Liver metabolites after alpha-ketoglutarate injection in young male C57BL/6J mice

Young male C57BL/6J mice received an intraperitoneal injection of alpha-ketoglutarate (10 mg/kg) or PBS, and their livers were collected 3 hours later. Alpha-ketoglutarate is a TCA cycle intermediate and a cofactor for many dioxygenases. Long-term supplementation with it has been reported to extend healthspan and lifespan in mice. Metabolites were measured by targeted LC-MS/MS in negative ion mode.

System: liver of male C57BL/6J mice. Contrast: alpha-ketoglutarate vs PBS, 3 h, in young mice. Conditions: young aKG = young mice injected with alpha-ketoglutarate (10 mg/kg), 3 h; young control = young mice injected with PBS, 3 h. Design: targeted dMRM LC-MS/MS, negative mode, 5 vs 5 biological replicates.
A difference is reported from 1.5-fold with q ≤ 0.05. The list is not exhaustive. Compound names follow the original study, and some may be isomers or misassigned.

Of 100 compounds tested, 1 was higher and none lower in “young aKG” than in “young control”.

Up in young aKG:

| name | fold |
| --- | --- |
| Uric acid | 4.9x |

Uric acid is higher, about fivefold. It is made from xanthine by xanthine oxidase during purine breakdown, and in mice it is further converted to allantoin. This reflects a single dose examined at one early time point.